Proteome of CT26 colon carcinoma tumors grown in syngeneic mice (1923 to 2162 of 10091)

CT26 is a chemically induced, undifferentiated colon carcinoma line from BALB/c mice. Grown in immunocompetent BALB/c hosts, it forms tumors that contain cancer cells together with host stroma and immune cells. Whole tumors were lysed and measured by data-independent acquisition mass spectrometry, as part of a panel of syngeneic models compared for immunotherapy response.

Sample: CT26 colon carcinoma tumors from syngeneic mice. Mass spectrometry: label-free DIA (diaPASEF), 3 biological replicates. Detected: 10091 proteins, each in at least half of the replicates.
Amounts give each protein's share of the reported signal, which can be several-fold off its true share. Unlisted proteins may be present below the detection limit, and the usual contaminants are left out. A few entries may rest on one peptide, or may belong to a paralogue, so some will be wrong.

gene_name,description,amount (ppm),seen_in
Lsm4,U6 snRNA-associated Sm-like protein LSm4,76,3/3
Gfer,FAD-linked sulfhydryl oxidase ALR,76,3/3
Rgs22,Regulator of G-protein signaling 22,76,2/3
Mavs,Mitochondrial antiviral-signaling protein,76,3/3
Mrpl35,Large ribosomal subunit protein bL35m,76,3/3
Acsl3,Fatty acid CoA ligase Acsl3,76,3/3
Pi4k2a,Phosphatidylinositol 4-kinase type 2-alpha,76,3/3
Kctd12,BTB/POZ domain-containing protein KCTD12,76,3/3
Hp,Haptoglobin,76,3/3
Txndc12,Thioredoxin domain-containing protein 12,76,3/3
Ddx47,Probable ATP-dependent RNA helicase DDX47,76,3/3
Psmb5,Proteasome subunit beta type-5,76,3/3
Rnmt,mRNA cap guanine-N(7) methyltransferase,76,3/3
Npm3,Nucleoplasmin-3,76,3/3
Cpt1a,"Carnitine O-palmitoyltransferase 1, liver isoform",76,3/3
Tex264,Testis-expressed protein 264 homolog,76,3/3
Cnot1,CCR4-NOT transcription complex subunit 1,76,3/3
S100a8,Protein S100-A8,76,3/3
Sf3b4,Splicing factor 3B subunit 4,76,3/3
Actg1,"Actin, cytoplasmic 2",76,3/3
Pom121,Nuclear envelope pore membrane protein POM 121,76,3/3
Prpsap2,Phosphoribosyl pyrophosphate synthase-associated protein 2,76,3/3
Rnps1,RNA-binding protein with serine-rich domain 1,76,3/3
Mrpl9,Large ribosomal subunit protein bL9m,76,3/3
Kif2a,Kinesin-like protein KIF2A,75,3/3
Pml,Protein PML,75,3/3
Comt,Catechol O-methyltransferase,75,3/3
Tomm6,Mitochondrial import receptor subunit TOM6 homolog,75,3/3
Eps15l1,Epidermal growth factor receptor substrate 15-like 1,75,3/3
Rab31,Ras-related protein Rab-31,75,3/3
Stxbp1,Syntaxin-binding protein 1,75,3/3
Itpr1,"Inositol 1,4,5-trisphosphate-gated calcium channel ITPR1",75,3/3
Ube3a,Ubiquitin-protein ligase E3A,75,3/3
Mesd,LRP chaperone MESD,75,3/3
Mrpl50,Large ribosomal subunit protein mL50,75,3/3
Adam9,Disintegrin and metalloproteinase domain-containing protein 9,75,3/3
Pfas,Phosphoribosylformylglycinamidine synthase,75,3/3
Gmppb,Mannose-1-phosphate guanylyltransferase catalytic subunit beta,75,3/3
Glb1,Beta-galactosidase,75,3/3
Rrs1,Ribosome biogenesis regulatory protein homolog,75,3/3
Ano6,Anoctamin-6,75,3/3
Ndufb1,NADH dehydrogenase [ubiquinone] 1 beta subcomplex subunit 1,75,3/3
Oaf,Out at first protein homolog,75,3/3
Endod1,Endonuclease domain-containing 1 protein,74,3/3
Nmi,N-myc-interactor,74,3/3
Rheb,GTP-binding protein Rheb,74,3/3
Cops8,COP9 signalosome complex subunit 8,74,3/3
Scarb2,Lysosome membrane protein 2,74,3/3
Itga2b,Integrin alpha-IIb,74,3/3
Dgkh,Diacylglycerol kinase eta,74,3/3
Gnpda1,Glucosamine-6-phosphate deaminase 1,74,3/3
Utp6,U3 small nucleolar RNA-associated protein 6 homolog,74,3/3
Nif3l1,NIF3-like protein 1,74,3/3
Sco2,"Protein SCO2 homolog, mitochondrial",74,3/3
Anln,Anillin,74,3/3
Yme1l1,ATP-dependent zinc metalloprotease YME1L1,74,3/3
Pef1,Peflin,74,3/3
Psip1,PC4 and SFRS1-interacting protein,74,3/3
Pfkm,"ATP-dependent 6-phosphofructokinase, muscle type",74,3/3
Igkv12-41,Immunoglobulin kappa chain variable 12-41,73,3/3
Slc12a4,Solute carrier family 12 member 4,73,3/3
Nktr,NK-tumor recognition protein,73,3/3
Pdlim7,PDZ and LIM domain protein 7,73,3/3
Mri1,Methylthioribose-1-phosphate isomerase,73,3/3
Ctps2,CTP synthase 2,73,3/3
Ctnnb1,Catenin beta-1,73,3/3
Mrpl46,Large ribosomal subunit protein mL46,73,3/3
Pter,N-acetyltaurine hydrolase,73,3/3
Krr1,KRR1 small subunit processome component homolog,73,3/3
Scamp4,Secretory carrier-associated membrane protein 4,73,3/3
Sgta,Small glutamine-rich tetratricopeptide repeat-containing protein alpha,73,3/3
Bgn,Biglycan,73,3/3
Tyw1,S-adenosyl-L-methionine-dependent tRNA 4-demethylwyosine synthase TYW1,73,3/3
Hgs,Hepatocyte growth factor-regulated tyrosine kinase substrate,73,3/3
Nfs1,Cysteine desulfurase,73,3/3
Hip1,Huntingtin-interacting protein 1,73,3/3
Grhpr,Glyoxylate reductase/hydroxypyruvate reductase,73,3/3
Grb2,Growth factor receptor-bound protein 2,73,3/3
Rap1gds1,Rap1 GTPase-GDP dissociation stimulator 1,73,3/3
Hmgcs1,"Hydroxymethylglutaryl-CoA synthase, cytoplasmic",73,3/3
Pgm1,Phosphoglucomutase-1,73,3/3
Mgat2,"Alpha-1,6-mannosyl-glycoprotein 2-beta-N-acetylglucosaminyltransferase",73,3/3
Gzma,Granzyme A,73,3/3
Stag1,Cohesin subunit SA-1,72,3/3
Gng4,Guanine nucleotide-binding protein G(I)/G(S)/G(O) subunit gamma-4,72,3/3
Mrpl22,Large ribosomal subunit protein uL22m,72,3/3
Sec23ip,SEC23-interacting protein,72,3/3
Dpy19l1,Protein C-mannosyl-transferase DPY19L1,72,3/3
Gnpnat1,Glucosamine 6-phosphate N-acetyltransferase,72,3/3
Prkca,Protein kinase C alpha type,72,3/3
Timm23,Mitochondrial import inner membrane translocase subunit Tim23,72,3/3
Lpcat1,Lysophosphatidylcholine acyltransferase 1,72,3/3
Xpo5,Exportin-5,72,3/3
Flot2,Flotillin-2,72,3/3
Ccdc127,Coiled-coil domain-containing protein 127,72,3/3
Sdr39u1,Epimerase family protein SDR39U1,72,3/3
Gpaa1,GPI-anchor transamidase component GPAA1,72,3/3
Parvb,Beta-parvin,72,3/3
Tial1,Nucleolysin TIAR,72,3/3
Lpcat3,Lysophospholipid acyltransferase 5,72,3/3
Yars1,"Tyrosine--tRNA ligase, cytoplasmic",72,3/3
Acsf2,"Medium-chain acyl-CoA ligase ACSF2, mitochondrial",71,3/3
Nup35,Nucleoporin NUP35,71,3/3
Sp100,Nuclear autoantigen Sp-100,71,3/3
Thoc6,THO complex subunit 6 homolog,71,3/3
Wdr5,WD repeat-containing protein 5,71,3/3
Hnrnph2,Heterogeneous nuclear ribonucleoprotein H2,71,3/3
Ctsl,Procathepsin L,71,3/3
Atp6v1h,V-type proton ATPase subunit H,71,3/3
Mov10,Putative helicase MOV-10,71,3/3
Pigu,GPI-anchor transamidase component PIGU,71,3/3
Prpf38a,Pre-mRNA-splicing factor 38A,71,3/3
Cfh,Complement factor H,70,3/3
Pc,"Pyruvate carboxylase, mitochondrial",70,3/3
Nifk,MKI67 FHA domain-interacting nucleolar phosphoprotein,70,3/3
Prrx2,Paired mesoderm homeobox protein 2,70,3/3
Pigs,GPI-anchor transamidase component PIGS,70,3/3
Rab4b,Ras-related protein Rab-4B,70,3/3
Gba1,Lysosomal acid glucosylceramidase,70,3/3
Frg1,Protein FRG1,70,3/3
Mtch1,Mitochondrial carrier homolog 1,70,3/3
Slc25a22,Mitochondrial glutamate carrier 1,70,3/3
Dctn1,Dynactin subunit 1,70,3/3
Pcbd2,Pterin-4-alpha-carbinolamine dehydratase 2,70,3/3
H6pd,GDH/6PGL endoplasmic bifunctional protein,70,3/3
Wdr26,WD repeat-containing protein 26,70,3/3
Skic8,Superkiller complex protein 8,70,3/3
Cdkn2c,Cyclin-dependent kinase 4 inhibitor C,69,3/3
Nrm,Nurim,69,3/3
Plau,Urokinase-type plasminogen activator,69,3/3
Kif11,Kinesin-like protein KIF11,69,3/3
Agk,"Acylglycerol kinase, mitochondrial",69,3/3
Agpat4,1-acyl-sn-glycerol-3-phosphate acyltransferase delta,69,3/3
Metap1,Methionine aminopeptidase 1,69,3/3
Hsdl1,Inactive hydroxysteroid dehydrogenase-like protein 1,69,3/3
Ppp3r1,Calcineurin subunit B type 1,69,3/3
Rps29,Small ribosomal subunit protein uS14,69,3/3
Bysl,Bystin,69,3/3
Mix23,Protein MIX23,69,3/3
Wdr3,WD repeat-containing protein 3,69,3/3
Polr2f,"DNA-directed RNA polymerases I, II, and III subunit RPABC2",69,3/3
Sardh,"Sarcosine dehydrogenase, mitochondrial",69,3/3
Pbk,Lymphokine-activated killer T-cell-originated protein kinase,69,3/3
Exosc3,Exosome complex component RRP40,69,3/3
Apoc1,Apolipoprotein C-I,69,3/3
Ptpn11,Tyrosine-protein phosphatase non-receptor type 11,69,3/3
Fbn1,Fibrillin-1,69,3/3
Nsun5,28S rRNA (cytosine-C(5))-methyltransferase,68,3/3
Scpep1,Retinoid-inducible serine carboxypeptidase,68,3/3
Ebna1bp2,Probable rRNA-processing protein EBP2,68,3/3
Atxn2l,Ataxin-2-like protein,68,3/3
Ssr2,Translocon-associated protein subunit beta,68,3/3
Bles03,UPF0696 protein C11orf68 homolog,68,3/3
Col12a1,Collagen alpha-1(XII) chain,68,3/3
Nfix,Nuclear factor 1 X-type,68,3/3
Uba3,NEDD8-activating enzyme E1 catalytic subunit,68,3/3
F2,Prothrombin,68,3/3
Nop10,H/ACA ribonucleoprotein complex subunit 3,68,3/3
Hkdc1,Hexokinase HKDC1,68,3/3
Hnrnpll,Heterogeneous nuclear ribonucleoprotein L-like,68,3/3
Mtrex,Exosome RNA helicase MTR4,68,3/3
Arfgef2,Brefeldin A-inhibited guanine nucleotide-exchange protein 2,68,3/3
Klc1,Kinesin light chain 1,68,3/3
Gde1,Glycerophosphodiester phosphodiesterase 1,68,3/3
Ncapd2,Condensin complex subunit 1,68,3/3
Atg7,Ubiquitin-like modifier-activating enzyme ATG7,68,3/3
Aco1,Cytoplasmic aconitate hydratase,68,3/3
Gfus,GDP-L-fucose synthase,68,3/3
Cybc1,Cytochrome b-245 chaperone 1,68,3/3
Poldip2,Polymerase delta-interacting protein 2,67,3/3
Ahcyl2,Putative adenosylhomocysteinase 3,67,3/3
Pwp1,Periodic tryptophan protein 1 homolog,67,3/3
Rcn1,Reticulocalbin-1,67,3/3
Zc3hav1,Zinc finger CCCH-type antiviral protein 1,67,3/3
Hspa13,Heat shock 70 kDa protein 13,67,3/3
Shmt1,"Serine hydroxymethyltransferase, cytosolic",67,3/3
Sympk,Symplekin,67,3/3
Nqo2,Ribosyldihydronicotinamide dehydrogenase [quinone],67,3/3
Aga,N(4)-(beta-N-acetylglucosaminyl)-L-asparaginase,67,3/3
Nol6,Nucleolar protein 6,67,3/3
C4b,Complement C4-B,67,3/3
Ap3d1,AP-3 complex subunit delta-1,67,3/3
Oga,Protein O-GlcNAcase,67,3/3
Mrps25,Small ribosomal subunit protein mS25,67,3/3
Tra2b,Transformer-2 protein homolog beta,67,3/3
Ppih,Peptidyl-prolyl cis-trans isomerase H,67,3/3
Tmed4,Transmembrane emp24 domain-containing protein 4,67,3/3
Cpq,Carboxypeptidase Q,67,3/3
Nup160,Nuclear pore complex protein Nup160,67,3/3
Ptpn1,Tyrosine-protein phosphatase non-receptor type 1,67,3/3
Elp3,Elongator complex protein 3,67,3/3
Kdsr,3-ketodihydrosphingosine reductase,67,3/3
Nup54,Nuclear pore complex protein Nup54,67,3/3
Alad,Delta-aminolevulinic acid dehydratase,67,3/3
Pola1,DNA polymerase alpha catalytic subunit,67,3/3
Col4a1,Collagen alpha-1(IV) chain,67,3/3
Abcb10,"ATP-binding cassette sub-family B member 10, mitochondrial",67,3/3
Pycr3,Pyrroline-5-carboxylate reductase 3,67,3/3
Card9,Caspase recruitment domain-containing protein 9,67,3/3
Mrpl41,Large ribosomal subunit protein mL41,66,3/3
Tmem258,Dolichyl-diphosphooligosaccharide--protein glycosyltransferase subunit TMEM258,66,3/3
Nup214,Nuclear pore complex protein Nup214,66,3/3
Mia3,Transport and Golgi organization protein 1 homolog,66,3/3
Tpbg,Trophoblast glycoprotein,66,3/3
Rcn2,Reticulocalbin-2,66,3/3
Preb,Guanine nucleotide-exchange factor SEC12,66,3/3
Ubqln2,Ubiquilin-2,66,3/3
Fhl2,Four and a half LIM domains protein 2,66,3/3
Ap3b1,AP-3 complex subunit beta-1,66,3/3
Golga7,Golgin subfamily A member 7,66,3/3
Slc33a1,Acetyl-coenzyme A transporter 1,66,3/3
Abcb7,"Iron-sulfur clusters transporter ABCB7, mitochondrial",66,3/3
Igkc,Immunoglobulin kappa constant,66,3/3
Ppp5c,Serine/threonine-protein phosphatase 5,66,3/3
Polr2c,DNA-directed RNA polymerase II subunit RPB3,66,3/3
Gtpbp1,GTP-binding protein 1,66,3/3
Heatr3,HEAT repeat-containing protein 3,66,3/3
Ppp2ca,Serine/threonine-protein phosphatase 2A catalytic subunit alpha isoform,66,3/3
Clu,Clusterin,66,3/3
Babam1,BRISC and BRCA1-A complex member 1,66,3/3
Rpa3,Replication protein A 14 kDa subunit,65,3/3
Rps6ka3,Ribosomal protein S6 kinase alpha-3,65,3/3
Seh1l,Nucleoporin SEH1,65,3/3
Ctsg,Cathepsin G,65,3/3
Rab9a,Ras-related protein Rab-9A,65,3/3
Ddi2,Protein DDI1 homolog 2,65,3/3
Coasy,Bifunctional coenzyme A synthase,65,3/3
Pepd,Xaa-Pro dipeptidase,65,3/3
Exosc9,Exosome complex component RRP45,65,3/3
Spag9,C-Jun-amino-terminal kinase-interacting protein 4,65,3/3
Lpp,Lipoma-preferred partner homolog,65,3/3
Pus1,Pseudouridylate synthase 1 homolog,65,3/3
Stab1,Stabilin-1,65,3/3
Ppm1b,Protein phosphatase 1B,65,3/3
Gpt2,Alanine aminotransferase 2,65,3/3
Add1,Alpha-adducin,65,3/3
Ifi202,Interferon-activable protein 202,65,3/3
Brk1,Protein BRICK1,65,3/3
Ndufa3,NADH dehydrogenase [ubiquinone] 1 alpha subcomplex subunit 3,65,3/3
Septin8,Septin-8,65,3/3